**Zea mays ZEAMMB73_Zm00001d009146 (S-adenosylmethionine synthase) [A0A1D6FHW2]**

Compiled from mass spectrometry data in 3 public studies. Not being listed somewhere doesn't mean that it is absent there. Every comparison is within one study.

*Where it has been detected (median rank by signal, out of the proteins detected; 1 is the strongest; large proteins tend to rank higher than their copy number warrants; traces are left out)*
- callus  rank 270 of 1400 (1 study)
- root (Zea mays with Herbaspirillum seropedicae)  rank 420 of 1000 (1 study)
- embryo  rank 790 of 1700 (1 study)

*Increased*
- callus induced in culture from immature zygotic embryos of maize Tuxpeño VS-535 vs immature zygotic embryos of maize Tuxpeño VS-535; callus induced from immature embryo (one month) vs immature embryo: 3.5-fold (n=3)
- callus induced in culture from mature zygotic embryos of maize Tuxpeño VS-535 vs mature zygotic embryos of maize Tuxpeño VS-535; callus induced from mature embryo (one month) vs mature embryo: quantified only in Callus from mature (n=3)

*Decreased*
- mature zygotic embryos of maize Tuxpeño VS-535 vs immature zygotic embryos of maize Tuxpeño VS-535; mature embryo vs immature embryo: quantified only in Immature embryo (n=3)

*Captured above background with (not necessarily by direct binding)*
- streptavidin pull-downs from shoot apices of maize plants treated with biotin vs streptavidin pull-downs from shoot apices of maize non-transgenic plants treated with biotin; BAM1D-TurboID pull-down vs non-transgenic pull-down: 2.2-fold (n=3)